EI24 Etoposide-induced protein 2.4 homolog in Homo sapiens (entries 1 to 244 of 488)

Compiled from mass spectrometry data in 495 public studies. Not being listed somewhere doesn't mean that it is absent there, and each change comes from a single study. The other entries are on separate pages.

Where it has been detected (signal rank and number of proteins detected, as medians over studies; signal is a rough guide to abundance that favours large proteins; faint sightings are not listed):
PEO1 cells	#320 of 6300 (1 study)
hESC-derived organoids	#990 of 7200 (1 study)
H441 cells	#1100 of 7600 (3 studies, 340 to 1900)
kidney endothelial cells	#1100 of 8500 (1 study)
blood outgrowth endothelial cells	#1200 of 8300 (1 study)
cultured adipocytes	#1100 of 6000 (1 study)
liver endothelial cells	#1300 of 8400 (1 study)
lung endothelial cells	#1300 of 8500 (1 study)
CuFi-5 cells	#880 of 3700 (1 study)
cardiac endothelial cells	#1300 of 8400 (1 study)
brain endothelial cells	#1400 of 8500 (1 study)
OV231 cells	#1300 of 7200 (1 study)
aortic endothelial cells	#1400 of 8600 (1 study)
head and neck squamous cell carcinoma tumor	#1500 of 9200 (1 study)
patient-derived tumoroids	#1300 of 6600 (1 study)
HEK293 Flp-In cells	#1500 of 8400 (1 study)
MKN45 cells	#820 of 2400 (1 study)
cardiac organoids	#1200 of 5000 (2 studies, 930 to 1400)
IMR-90 cells	#1400 of 7500 (1 study)
exocrine pancreas	#1300 of 5800 (2 studies, 1200 to 1300)
pancreatic islets	#1400 of 6900 (1 study)
skin tumor	#1400 of 6500 (1 study)
exocrine pancreas parenchyma	#1400 of 5900 (1 study)
differentiated neural progenitor cells	#1500 of 5900 (1 study)
pancreatic stroma	#1400 of 5300 (1 study)
endothelial colony forming cells	#1800 of 8300 (1 study)
VL-17A cells	#1500 of 6100 (1 study)
skin fibroblasts	#1500 of 5700 (3 studies, 1500 to 3100)
HT-29 cells	#1800 of 8300 (4 studies, 860 to 3200)
liver spheroids	#1600 of 5900 (1 study)
IGROV1 cells	#1500 of 5200 (1 study)
NCI-H292 cells	#1600 of 6000 (1 study)
Flp-In 293 cells	#1900 of 7700 (1 study)
NUGC-4 cells	#1000 of 2300 (1 study)
T47D cells	#1600 of 5600 (5 studies, 1200 to 2200)
BEAS-2B cells	#1600 of 5100 (2 studies, 740 to 2400)
iPSC-derived neurons	#1800 of 6600 (5 studies, 1100 to 2000)
A2780 cells	#1700 of 6300 (2 studies, 1500 to 1900)
hepatocyte spheroids	#1300 of 3400 (2 studies, 680 to 1900)
trophectoderm-like cells	#2100 of 8600 (1 study)
N/TERT-1 keratinocytes	#1900 of 6900 (1 study)
limbal epithelial stem cells	#1400 of 4100 (1 study)
LGG275 astrocytoma cells	#1700 of 5300 (1 study)
hepatocytes	#1400 of 3800 (6 studies, 930 to 1900)
liver	#1700 of 4800 (14 studies, middle half 1500 to 2000)
SK-OV-3 cells	#1700 of 4900 (1 study)
KM12SM cells	#2000 of 6700 (1 study)
iPSC-derived endothelial cells	#2000 of 6700 (1 study)
neural stem cells	#2300 of 8400 (2 studies, 1500 to 3100)
cholangiocytes	#2200 of 7500 (1 study)
iPSC-derived midbrain dopaminergic neurons	#2100 of 6800 (2 studies, 1400 to 2700)
ES-2 cells	#1700 of 4800 (1 study)
EGI-1 cells	#1900 of 5800 (1 study)
2-cell embryo	#2000 of 6100 (1 study)
HUVEC	#2200 of 7500 (4 studies, 1600 to 3400)
germinal vesicle oocytes	#2000 of 6000 (1 study)
BE(2)-C cells	#2300 of 7400 (1 study)
ABC-1 cells	#1500 of 3300 (1 study)
Merkel cell carcinoma xenograft tumor (Homo sapiens with Mus musculus)	#2700 of 11000 (1 study)
OV81.2 cells	#2300 of 7200 (1 study)
neural progenitor cells	#2300 of 7300 (3 studies, 1300 to 3900)
HEK293A cells	#1800 of 4400 (1 study)
fibroblasts	#2100 of 6100 (2 studies, 1500 to 2700)
JHOC-5 cells	#2200 of 6900 (2 studies, 1400 to 3000)
iPSC-derived dopaminergic neurons	#2600 of 8800 (1 study)
D283 Med cells	#2700 of 9600 (1 study)
subcutaneous adipose tissue	#1700 of 3900 (1 study)
iPSC-derived midbrain progenitor cells	#2300 of 6700 (1 study)
OVCAR-3 cells	#2600 of 8700 (2 studies, 1300 to 3900)
iPSC-derived astrocytes	#2400 of 6800 (4 studies, 2400 to 3400)
A549-ACE2 cells (Homo sapiens with Severe acute respiratory syndrome-related coronavirus)	#2200 of 5700 (1 study)
lung adenocarcinoma cells	#2500 of 7100 (2 studies, 2400 to 2600)
pancreatic β-like cell spheroids	#1400 of 2400 (1 study)
induced hepatocytes	#2300 of 5900 (1 study)
LNCaP cells	#2400 of 6300 (4 studies, 1400 to 3000)
prostate cancer cells	#2800 of 8400 (2 studies, 1700 to 3800)
SW620 cells	#2500 of 6800 (3 studies, 2300 to 4900)
EBC-1 cells	#2600 of 7100 (1 study)
DLD-1 cells	#2900 of 9300 (2 studies, 2500 to 3400)
iPSC-derived cardiomyocytes	#2500 of 6500 (3 studies, 2300 to 3100)
epidermal keratinocytes	#1800 of 3400 (2 studies, 1300 to 2300)
PC-3 cells	#2700 of 7500 (5 studies, 1800 to 4200)
22Rv1 cells	#2600 of 7000 (2 studies, 2100 to 3200)
umbilical vein endothelial cells	#2400 of 5600 (2 studies, 2000 to 2700)
colorectal tumor	#2800 of 8000 (2 studies, 1200 to 4500)
RMG-1 cells	#1600 of 2500 (1 study)
stem cell-derived islets	#2200 of 4700 (1 study)
bronchial epithelial cells	#2100 of 4600 (2 studies, 2100 to 2200)
LS174T cells	#2500 of 6000 (1 study)
lung	#3000 of 8800 (3 studies, 1700 to 4600)
KURAMOCHI cells	#2300 of 5100 (1 study)
MCF-7 cells	#2700 of 7200 (9 studies, middle half 2500 to 3700)
glioma stem cells	#3000 of 8500 (2 studies, 2700 to 3200)
HMy2.C1R cells	#2800 of 7700 (1 study)
SK-BR-3 cells	#2400 of 5700 (2 studies, 2000 to 2900)
sperm	#2600 of 6300 (2 studies, 2100 to 3100)
Capan-2 cells	#2300 of 4900 (1 study)
NCI-H660 cells	#3200 of 9500 (1 study)
bronchial epithelial cells (Homo sapiens with Severe acute respiratory syndrome coronavirus 2)	#2400 of 5400 (1 study)
KM12C cells	#2700 of 6800 (1 study)
Calu-3 cells (Homo sapiens with Severe acute respiratory syndrome coronavirus 2)	#2900 of 7500 (2 studies, 2500 to 3200)
NCI-H1975 cells	#3000 of 7900 (1 study)
T-REx-293 cells	#3100 of 8900 (1 study)
THP-1 cells	#2600 of 6100 (8 studies, middle half 2400 to 3400)
HEK293 cells	#2800 of 7100 (23 studies, middle half 2300 to 3400)
pluripotent stem cells	#2500 of 5600 (1 study)
Panc-1 cells	#2800 of 7200 (4 studies, 1900 to 3100)
coronary artery endothelial cells	#2300 of 4800 (1 study)
HepG2 cells	#3000 of 7800 (12 studies, middle half 2100 to 3700)
RD cells	#3000 of 7700 (2 studies, 2600 to 3300)
HCT-15 cells	#2600 of 5900 (2 studies, 1700 to 3500)
dermal fibroblasts	#2400 of 4900 (4 studies, 1800 to 4600)
astrocytes	#2400 of 4800 (2 studies, 2000 to 2700)
bronchial epithelial cells (Homo sapiens with Severe acute respiratory syndrome-related coronavirus)	#2500 of 5400 (1 study)
SH-SY5Y cells	#3000 of 7500 (11 studies, middle half 2500 to 3900)
Ishikawa cells	#2800 of 6800 (1 study)
K562 cells	#2900 of 6900 (13 studies, middle half 2000 to 3200)
HEK293T cells	#2800 of 6400 (19 studies, middle half 1900 to 3800)
blastocyst	#2600 of 5800 (1 study)
liver sinusoidal endothelial cells	#2900 of 6800 (1 study)
HAP1 cells	#2900 of 7100 (9 studies, middle half 1700 to 3400)
SK-MEL-2 cells	#2800 of 6600 (1 study)
DU145 cells	#2700 of 6200 (2 studies, 2600 to 2800)
cortical organoids	#2400 of 4900 (1 study)
HEL92.1.7 cells	#2700 of 5800 (1 study)
THP-1 macrophages	#2600 of 5500 (4 studies, 640 to 3500)
Calu-3 cells	#3000 of 7400 (2 studies, 2400 to 3600)
skin organoid epidermis	#2900 of 7100 (1 study)
amniotic fluid cells	#1800 of 2700 (1 study)
OE19 cells	#2000 of 3200 (1 study)
thoracic aorta	#3000 of 6800 (1 study)
heart	#2300 of 4200 (1 study)
skin	#2500 of 5000 (2 studies, 2500 to 2600)
HaCaT cells	#3400 of 9000 (2 studies, 2900 to 3900)
A375 cells	#3000 of 6800 (7 studies, 2300 to 4400)
Caco-2 cells (Homo sapiens with Severe acute respiratory syndrome coronavirus 2)	#2800 of 6100 (2 studies, 2500 to 3200)
keratinocytes	#2200 of 3800 (3 studies, 2000 to 2800)
QBI-293 cells	#3000 of 7000 (1 study)
LS1034 cells	#3300 of 7900 (1 study)
hepatic stellate cells	#2900 of 6400 (1 study)
iPSC-derived astrocytes (Homo sapiens with JC polyomavirus)	#3200 of 7600 (1 study)
Caco-2 cells	#2800 of 5900 (2 studies, 2600 to 3100)
NCI-H2030 cells	#2900 of 6200 (1 study)
OVSAHO cells	#2600 of 5000 (1 study)
oral squamous cell carcinoma	#2500 of 4600 (1 study)
U2OS cells	#3300 of 7600 (5 studies, 2000 to 4200)
A549-ACE2 cells	#2900 of 6000 (2 studies, 2300 to 3500)
A549-ACE2 cells (Homo sapiens with Severe acute respiratory syndrome coronavirus 2)	#2900 of 6000 (2 studies, 2200 to 3600)
MCF10A cells	#3200 of 7200 (5 studies, 1600 to 4300)
brain organoids (Homo sapiens with Oropouche virus)	#2700 of 5200 (1 study)
monocyte-derived macrophages	#2800 of 5600 (2 studies, 2700 to 2900)
MEG-01 cells	#3200 of 7300 (2 studies, 2700 to 3800)
iPSC-derived cardiac cells	#3100 of 6800 (1 study)
medulloblastoma tumor	#3400 of 8300 (1 study)
BT-474 cells	#3300 of 7700 (2 studies, 3200 to 3500)
SU.86.86 cells	#3400 of 7900 (1 study)
astrocytes (Homo sapiens with Human immunodeficiency virus 1 with Severe acute respiratory syndrome coronavirus 2)	#2800 of 5600 (1 study)
renal proximal tubular epithelial cells	#3000 of 6400 (1 study)
NIH:OVCAR-3 cells	#2700 of 4900 (1 study)
HPAF-II cells	#2700 of 4900 (1 study)
embryonic stem cells	#3400 of 8100 (4 studies, 3200 to 4600)
induced pluripotent stem cells	#3400 of 7800 (10 studies, middle half 2700 to 4400)
A549 cells	#3400 of 7700 (10 studies, middle half 2300 to 4000)
Jurkat cells	#3300 of 7500 (6 studies, 2200 to 4400)
CaOV3 cells	#2800 of 5000 (1 study)
MFM223 and MDA-MB-231 cells	#3200 of 6900 (1 study)
mesenchymal stem cells	#3200 of 6800 (1 study)
metastatic pancreatic ductal adenocarcinoma tumor	#3300 of 7000 (1 study)
brain microvascular endothelial cells	#2700 of 4900 (3 studies, 2400 to 2900)
renal proximal tubular epithelial cells (Homo sapiens with BK polyomavirus)	#3100 of 6400 (1 study)
BT-20 cells	#3000 of 6000 (2 studies, 1700 to 4400)
astrocytes (Homo sapiens with Severe acute respiratory syndrome coronavirus 2)	#2900 of 5600 (1 study)
intestinal organoid monolayers (Homo sapiens with microbial community)	#3100 of 6300 (1 study)
LPS141 cells	#3200 of 6600 (1 study)
dentate gyrus	#2800 of 4900 (1 study)
Huh7 cells (Homo sapiens with MERS coronavirus)	#3300 of 6900 (1 study)
bone marrow mesenchymal stem cells	#3400 of 7100 (1 study)
A549 cells (Homo sapiens with Influenza A virus)	#3700 of 8800 (2 studies, 2200 to 5200)
LP-1 cells	#3600 of 8100 (1 study)
UM-UC-3 cells	#2900 of 5200 (1 study)
colon organoids	#3500 of 7500 (1 study)
HCT116 cells	#3300 of 7000 (12 studies, middle half 2100 to 3900)
gastric cancer cell lines	#3500 of 7500 (1 study)
A673 cells	#3100 of 5900 (2 studies, 3000 to 3200)
low-grade serous ovarian carcinoma cell lines	#3000 of 5500 (1 study)
HPNE cells	#2900 of 4900 (1 study)
iPSC-derived macrophages	#3500 of 7200 (2 studies, 3300 to 3700)
A431 cells	#3700 of 8000 (2 studies, 2800 to 4600)
bone marrow mesenchymal stromal cells	#2900 of 4800 (2 studies, 1800 to 4000)
kidney organoids	#2700 of 4200 (1 study)
RH36 cells	#2700 of 4300 (1 study)
LNCaP AI cells	#3400 of 6700 (1 study)
prostate cancer organoids	#3500 of 7100 (1 study)
retinal pigment epithelium	#3500 of 7100 (1 study)
osteoblasts	#3500 of 7100 (1 study)
rectal cancer	#2700 of 4000 (1 study)
interventricular septum	#3100 of 5400 (1 study)
cerebral organoids	#3400 of 6500 (2 studies, 3000 to 3800)
MV4-11 cells	#3600 of 7400 (3 studies, 1700 to 4400)
DAOY cells	#3500 of 7000 (1 study)
dermal microvascular endothelial cells	#3500 of 6700 (2 studies, 3400 to 3500)
MDA-MB-231 cells	#3600 of 7000 (9 studies, middle half 3000 to 4200)
breast	#3600 of 7300 (1 study)
CD4+ T cells	#3800 of 7700 (2 studies, 2200 to 5400)
SW480 cells	#3800 of 7900 (5 studies, 3300 to 4700)
HPAC cells	#3400 of 6100 (1 study)
proximal tubular epithelial cells	#3400 of 6400 (1 study)
MIA PaCa-2 cells	#3500 of 6400 (4 studies, 2500 to 4300)
MelJuSo cells	#3500 of 6700 (1 study)
glioblastoma cells	#4000 of 8700 (2 studies, 3400 to 4600)
HEL cells	#3200 of 5500 (1 study)
WM239A cells	#3700 of 7200 (1 study)
osteosarcoma cells	#3600 of 7100 (1 study)
CA1 region of hippocampus	#3200 of 5300 (1 study)
cultured cancer cells	#4000 of 8300 (1 study)
granulosa cells	#3300 of 5700 (1 study)
HT-1080 cells	#4000 of 8200 (3 studies, 2700 to 6000)
BT-549 cells	#3700 of 7000 (1 study)
VCaP cells	#3500 of 6300 (2 studies, 2200 to 4800)
HCC1937 cells	#2800 of 4100 (1 study)
iPSC-derived retinal pigment epithelium	#3800 of 7600 (1 study)
iPSC-derived myoblasts	#3400 of 5700 (1 study)
KCNR cells	#4200 of 8700 (1 study)
transplanted colon organoids	#3700 of 6700 (1 study)
medulloblastoma	#3900 of 7700 (2 studies, 3400 to 4500)
HL-60 cells	#3400 of 5600 (2 studies, 3300 to 3400)
pancreatic duct-like organoids	#2900 of 4200 (1 study)
placenta barrier model	#3800 of 7000 (1 study)
Panc 10.05 cells	#3300 of 5500 (1 study)
Mast97 cells	#4200 of 8700 (1 study)
iPSC-derived neuronal cells	#4000 of 7600 (1 study)
microglia	#3900 of 7200 (1 study)
SaOS-2 cells	#3800 of 7000 (1 study)
MM1 cells	#3600 of 6400 (2 studies, 3600 to 3700)
ovarian tumor	#4100 of 8100 (2 studies, 3500 to 4700)
neurons	#3500 of 5800 (1 study)
SUM159PT cells	#3400 of 5600 (4 studies, 2500 to 4100)
SK-N-BE(2) cells	#3700 of 6600 (2 studies, 3700 to 3800)
induced neurons	#4000 of 7600 (3 studies, 3600 to 4100)
H460 cells	#3800 of 6500 (1 study)
MD55A3 cells	#4100 of 7700 (1 study)
Huh7 cells (Homo sapiens with SARS coronavirus)	#3700 of 6500 (1 study)
PSN1 cells	#4400 of 8900 (1 study)
giant cell tumor of bone cells	#3900 of 7000 (1 study)